# STK11IP (Serine/threonine-protein kinase 11-interacting protein) in Homo sapiens (entries 1 to 188 of 377)

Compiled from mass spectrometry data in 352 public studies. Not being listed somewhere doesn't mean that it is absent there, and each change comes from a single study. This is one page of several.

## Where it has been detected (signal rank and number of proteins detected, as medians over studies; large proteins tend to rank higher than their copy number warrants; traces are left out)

blastocyst	#950 of 5800 (1 study)
germinal vesicle oocytes	#1100 of 6000 (1 study)
2-cell embryo	#1200 of 6100 (1 study)
patient-derived tumoroids	#1200 of 6600 (1 study)
vertebra bone marrow	#1200 of 5400 (1 study)
macrophages	#1100 of 3900 (1 study)
SK-MEL-2 cells	#1600 of 6600 (1 study)
proximal tubular epithelial cells	#1600 of 6400 (1 study)
OV231 cells	#1900 of 7200 (1 study)
pancreatic duct-like organoids	#1400 of 3900 (1 study)
fibroblastic foci	#1200 of 2700 (1 study)
organotypic epidermis	#2000 of 6700 (1 study)
pelvis bone marrow	#1900 of 5500 (1 study)
bronchial epithelial cells (Homo sapiens with Severe acute respiratory syndrome-related coronavirus)	#2000 of 5400 (1 study)
bronchial epithelial cells	#2000 of 5500 (1 study)
kidney tubular epithelial cells	#2700 of 9200 (1 study)
SaOS-2 cells	#2000 of 5400 (2 studies, 1300 to 2800)
iPSC-derived microglia	#2200 of 6500 (3 studies, 2100 to 3500)
N/TERT-1 keratinocytes	#2300 of 6900 (1 study)
hepatic stellate cells	#2300 of 6400 (1 study)
dermal fibroblasts	#2200 of 5900 (5 studies, 950 to 4200)
pancreatic islets	#2500 of 6900 (1 study)
bronchoalveolar lavage fluid	#2000 of 4600 (1 study)
bronchial epithelial cells (Homo sapiens with Severe acute respiratory syndrome coronavirus 2)	#2200 of 5400 (1 study)
skull bone marrow	#2000 of 4300 (1 study)
colorectal cancer organoids	#2400 of 6200 (3 studies, 460 to 4100)
LS174T cells	#2400 of 6000 (1 study)
cultured adipocytes	#2400 of 6000 (1 study)
diffuse intrinsic pontine glioma cells	#2000 of 4100 (1 study)
D283 Med cells	#3100 of 9600 (1 study)
OV81.2 cells	#2700 of 7200 (1 study)
limbal epithelial stem cells	#2100 of 4100 (1 study)
SK-BR-3 cells	#2500 of 5600 (1 study)
TEX cells	#2700 of 6800 (1 study)
pancreatic cancer cells	#2600 of 5900 (2 studies, 1200 to 4000)
UPMD2 cells	#1900 of 3200 (1 study)
intestine	#1700 of 2600 (1 study)
PEO1 cells	#2800 of 6300 (1 study)
enteroids	#2800 of 6300 (1 study)
skin tumor	#2800 of 6500 (1 study)
T47D cells	#2800 of 6200 (2 studies, 2600 to 3000)
iPSC-derived macrophages	#2600 of 5300 (3 studies, 2300 to 3400)
1BR3-hTERT cells	#3100 of 7400 (1 study)
MDA-MB-468 cells	#3300 of 8200 (2 studies, 2400 to 4100)
SUM159PT cells	#2800 of 6000 (2 studies, 2600 to 3000)
NCI-H929 cells	#3400 of 8500 (1 study)
LS1034 cells	#3300 of 7900 (1 study)
CD4+ T cells	#3200 of 7700 (1 study)
Burkitt lymphoma tumor	#2600 of 4900 (1 study)
K029A cells	#3000 of 6600 (1 study)
iPSC-derived retinal pigment epithelium	#3200 of 7600 (1 study)
OVCAR-3 cells	#3200 of 7300 (1 study)
jejunal enteroids	#3000 of 6700 (1 study)
valve interstitial cells	#3200 of 7600 (1 study)
iPSC-derived neurons	#3200 of 7500 (2 studies, 1400 to 5100)
liver sinusoidal endothelial cells	#3100 of 6800 (1 study)
pelvis	#2800 of 5400 (1 study)
lentoid bodies	#3500 of 8700 (1 study)
MDA-MB-231-LM2 cells	#2800 of 5600 (1 study)
brain microvascular endothelial cells	#2400 of 4100 (1 study)
HL-60 cells	#2900 of 5700 (3 studies, 2800 to 3300)
microglia	#3200 of 7200 (1 study)
22Rv1 cells	#3200 of 7000 (2 studies, 2200 to 4200)
intestinal epithelial cell monolayers	#2800 of 5500 (1 study)
cultured cancer cells	#3500 of 8300 (1 study)
BT-549 cells	#3300 of 7200 (2 studies, 2600 to 3900)
AML cells	#2900 of 5800 (4 studies, 2000 to 3800)
MCF-7 cells	#3200 of 7000 (14 studies, middle half 2700 to 3800)
MEL202 R625G-DEG cells	#3400 of 7900 (1 study)
blood outgrowth endothelial cells	#3600 of 8300 (1 study)
exocrine pancreas	#3300 of 6700 (1 study)
OE33 cells	#3000 of 5500 (1 study)
monocyte-derived macrophages	#3100 of 5800 (5 studies, 2800 to 3900)
OCI-Ly1 cells	#3600 of 7900 (1 study)
leukemic stem/progenitor cells	#3600 of 7800 (1 study)
induced neurons	#3600 of 8000 (2 studies, 2600 to 4700)
AML blasts	#3100 of 5800 (2 studies, 2800 to 3400)
liver endothelial cells	#3800 of 8400 (1 study)
SKM-1 cells	#3200 of 6000 (1 study)
NCI-H660 cells	#4000 of 9500 (1 study)
HMy2.C1R cells	#3700 of 7700 (1 study)
THP-1 cells	#3100 of 5500 (4 studies, 2800 to 3500)
aortic endothelial cells	#3900 of 8600 (1 study)
iPSC-derived midbrain progenitor cells	#3500 of 6700 (1 study)
cardiac endothelial cells	#3900 of 8400 (1 study)
peripheral blood leukocytes	#2700 of 4100 (1 study)
Ewing sarcoma cells	#3700 of 7300 (1 study)
MCF10A cells	#3700 of 7200 (5 studies, 2400 to 4800)
OCI-AML5 cells	#3300 of 5900 (1 study)
cholangiocytes	#3800 of 7500 (1 study)
OCI-AML2 cells	#3400 of 6100 (1 study)
U-87 MG cells	#3900 of 7900 (2 studies, 3800 to 3900)
T-ALL cells	#3800 of 7500 (1 study)
brain endothelial cells	#4100 of 8500 (1 study)
cultured breast cell line	#3700 of 6900 (1 study)
K562 cells	#3800 of 7500 (6 studies, 1800 to 5100)
HEK293T cells	#3800 of 7300 (15 studies, middle half 3400 to 4300)
ML-2 cells	#3400 of 5800 (1 study)
NALM-6 cells	#4000 of 8100 (1 study)
Ramos cells	#3600 of 6700 (2 studies, 2900 to 4400)
JeKo-1 cells	#3300 of 5500 (1 study)
kidney endothelial cells	#4100 of 8500 (1 study)
lung endothelial cells	#4100 of 8500 (1 study)
PL-21 cells	#3400 of 5700 (1 study)
SIG-M5 cells	#3400 of 5800 (1 study)
MV4-11 cells	#3800 of 7000 (4 studies, 2900 to 4900)
adrenal gland	#3700 of 6900 (2 studies, 2900 to 4600)
Caco-2 cells	#3300 of 5200 (1 study)
EOL-1 cells	#3500 of 5900 (1 study)
pericytes	#3700 of 6500 (1 study)
peripheral blood leukemia cells	#3400 of 5600 (3 studies, 3200 to 3600)
BT-20 cells	#4100 of 8100 (1 study)
MFM223 and MDA-MB-231 cells	#3800 of 6900 (1 study)
neutrophils	#3300 of 5000 (1 study)
Hs 578T cells	#3500 of 5600 (2 studies, 3400 to 3500)
astrocytes	#3500 of 5600 (1 study)
H4 cells	#3300 of 5100 (1 study)
MM.1S cells	#3800 of 6900 (2 studies, 3600 to 4100)
low-grade serous ovarian carcinoma cell lines	#3400 of 5500 (1 study)
granulosa cells	#3200 of 4600 (1 study)
peripheral blood AML blasts	#3500 of 5500 (1 study)
LM2 cells	#4000 of 7100 (1 study)
SEM cells	#4200 of 8100 (1 study)
HAP1 cells	#4000 of 7200 (7 studies, 2000 to 5900)
ARPE-19 cells	#4300 of 8300 (1 study)
BE(2)-C cells	#4100 of 7400 (1 study)
A375 cells	#4200 of 8000 (5 studies, 3800 to 4500)
iPSC-derived astrocytes	#3900 of 6800 (2 studies, 3700 to 4200)
PLB-985 cells	#3700 of 5900 (1 study)
RS4;11 cells	#3600 of 5800 (1 study)
dentate gyrus	#3300 of 4900 (1 study)
OCI-AML3 cells	#3700 of 6000 (1 study)
MIA PaCa-2 cells	#4000 of 7000 (3 studies, 3900 to 5300)
RC-K8 cells	#4200 of 7800 (1 study)
fibroblasts	#4200 of 7600 (1 study)
hTERT RPE-1 cells	#4200 of 7800 (2 studies, 3100 to 5400)
MEG-01 cells	#4100 of 7300 (2 studies, 3200 to 5000)
HEK293 cells	#4300 of 7800 (16 studies, middle half 3800 to 4700)
MOLM-13 cells	#4200 of 7600 (2 studies, 3800 to 4700)
skin organoid epidermis	#4100 of 7100 (1 study)
Huh7 cells	#4200 of 7500 (6 studies, 3500 to 5600)
HPAC cells	#3800 of 6100 (1 study)
JJN-3 cells	#4500 of 8400 (1 study)
cortical organoids	#3400 of 4800 (1 study)
MDA-MB-231 cells	#4000 of 6700 (6 studies, 2500 to 6200)
MRC-5 cells (Homo sapiens with Simian adenovirus Y25 with Severe acute respiratory syndrome coronavirus 2)	#3700 of 5900 (1 study)
LX-2 cells	#4200 of 7300 (2 studies, 4000 to 4400)
melanoma	#4200 of 7400 (2 studies, 3600 to 4800)
Jurkat cells	#4400 of 8100 (4 studies, 3300 to 5300)
hepatocytes	#3500 of 5200 (1 study)
astrocytes (Homo sapiens with Human immunodeficiency virus 1 with Severe acute respiratory syndrome coronavirus 2)	#3700 of 5600 (1 study)
SW620 cells	#4000 of 6800 (1 study)
A-498 cells	#4200 of 7400 (1 study)
pericytes (Homo sapiens with Human immunodeficiency virus 1 with Severe acute respiratory syndrome coronavirus 2)	#4000 of 6500 (1 study)
LS180 cells	#5100 of 11000 (1 study)
telencephalic organoids	#3800 of 5900 (1 study)
pericytes (Homo sapiens with Severe acute respiratory syndrome coronavirus 2)	#4000 of 6500 (1 study)
PSN1 cells	#4700 of 8900 (1 study)
NB4 cells	#3800 of 6000 (1 study)
HEL92.1.7 cells	#3800 of 5800 (1 study)
HFFF-TERT fibroblasts (Homo sapiens with Human betaherpesvirus 5)	#4400 of 7800 (1 study)
GAMG cells	#4200 of 7000 (2 studies, 3800 to 4500)
WM239A cells	#4200 of 7200 (1 study)
breast tumor	#4100 of 6700 (1 study)
vertebra	#3800 of 5700 (1 study)
QBI-293 cells	#4200 of 7000 (1 study)
Huh7 cells (Homo sapiens with MERS coronavirus)	#4100 of 6900 (1 study)
HMC3 cells	#4500 of 8100 (2 studies, 3700 to 5200)
MRC-5 cells	#3900 of 5900 (1 study)
SH-SY5Y cells	#4400 of 7700 (8 studies, middle half 3900 to 5100)
SW480 cells	#4400 of 7700 (4 studies, 3600 to 5400)
cancer cell lines	#4300 of 7300 (1 study)
1321N1 cells	#5200 of 11000 (1 study)
BT-474 cells	#4400 of 7700 (2 studies, 2800 to 6100)
astrocytes (Homo sapiens with Severe acute respiratory syndrome coronavirus 2)	#3800 of 5600 (1 study)
retinal pigment epithelium	#4300 of 7100 (1 study)
foreskin fibroblasts	#4800 of 8800 (1 study)
HCT-15 cells	#3700 of 5400 (1 study)
iPSC-derived endothelial cells	#4200 of 6700 (1 study)
iPSC-derived cardiomyocytes	#5400 of 11000 (1 study)
Huh7 cells (Homo sapiens with Severe acute respiratory syndrome coronavirus 2)	#4500 of 7600 (1 study)
T24 cells	#4500 of 7700 (2 studies, 3400 to 5600)
SU.86.86 cells	#4600 of 7900 (1 study)
A549 cells	#4600 of 7700 (10 studies, middle half 4100 to 5300)
glioma stem cells	#4800 of 8500 (2 studies, 4200 to 5400)
induced hepatocytes	#4000 of 5900 (1 study)
iPSC-derived dopaminergic neurons	#4900 of 8800 (1 study)
SK-MEL-28 cells	#5400 of 11000 (1 study)